== Kcp, Kielin/chordin-like protein in Mus musculus ==

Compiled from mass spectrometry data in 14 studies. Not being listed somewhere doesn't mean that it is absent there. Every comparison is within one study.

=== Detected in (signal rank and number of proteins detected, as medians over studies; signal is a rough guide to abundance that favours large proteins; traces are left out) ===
C2C12 myotubes; no. 1200 of 3600 (1 study)
glomeruli; no. 2100 of 9700 (1 study)
kidney glomerulus; no. 2900 of 8800 (1 study)
glomerulus; no. 2600 of 6300 (1 study)
sciatic nerve; no. 4000 of 7000 (3 studies, 3400 to 4900)
colon; no. 4600 of 8700 (2 studies, 4300 to 4900)
ovary; no. 4900 of 7900 (1 study)
testis; no. 4800 of 7200 (1 study)

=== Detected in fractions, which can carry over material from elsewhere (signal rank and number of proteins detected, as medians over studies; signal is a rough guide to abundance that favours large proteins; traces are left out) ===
reprogrammed hepatocytes, culture medium; no. 350 of 1700 (1 study)

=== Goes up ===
DEN-induced tumor vs saline-treated liver, in mitochondria isolated from liver of adult C3H/HeJ mice: 3.2× (n=8)
DEN-induced tumor vs nontumor tissue of DEN-treated mice, in mitochondria isolated from liver of adult C3H/HeJ mice: 3× (n=9)

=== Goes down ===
sorafenib vs DMSO, in C2C12 mouse myotubes: quantified only in DMSO control (n=3)
DSS colitis day 38 vs healthy, in decellularized extracellular matrix of colon from mice: 3.6× (n=5)
medium from Atg7 knockout adipocytes vs medium from wild type adipocytes, both on high-fat diet, in medium conditioned for 24 h by gonadal white adipose tissue adipocytes from high-fat-diet-fed mice: 2× (n=4)